**Mus musculus DEP domain-containing protein 1B (Depdc1b)**

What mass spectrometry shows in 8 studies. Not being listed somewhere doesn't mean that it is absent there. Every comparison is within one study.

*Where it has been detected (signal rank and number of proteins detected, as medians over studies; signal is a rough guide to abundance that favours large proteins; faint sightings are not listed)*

- Hepa 1-6 cells	#4200 of 7800 (1 study)
- mini-oocytes	#4000 of 6000 (1 study)
- embryonic stem cells	#5000 of 7200 (2 studies, 4900 to 5000)

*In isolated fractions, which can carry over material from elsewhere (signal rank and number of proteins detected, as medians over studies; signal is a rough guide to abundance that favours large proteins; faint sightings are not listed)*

- T-cell blasts, T-cell immunological synaptosomes	#840 of 3300 (1 study)

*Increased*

- S phase vs late G1 phase [activated OT-1 CD8 T cells expanded in culture from mouse lymph nodes, fixed and sorted by cell cycle phase]: 2.8x (n=3)
- G2 and M phase vs late G1 phase [activated OT-1 CD8 T cells expanded in culture from mouse lymph nodes, fixed and sorted by cell cycle phase]: 4.1x (n=3)

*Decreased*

- CD3/CD28 activation for 48 h vs non-stimulated, empty vector [primary CD4+ T cells from mice transduced with an empty vector]: 1.7x (n=4)
- DSS colitis day 10 vs healthy [decellularized extracellular matrix of colon from mice]: 2.6x (n=5)

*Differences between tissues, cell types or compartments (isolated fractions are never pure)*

- TIS vs parental cell lysate [Mus musculus T-cell blasts]: quantified only in CD4 TIS (n=3)
- exosomes vs parental cell lysate [Mus musculus T-cell blasts]: quantified only in CD4 exosomes (n=3)
- TIS vs parental cell lysate [Mus musculus T-cell blasts]: 48x higher (n=3)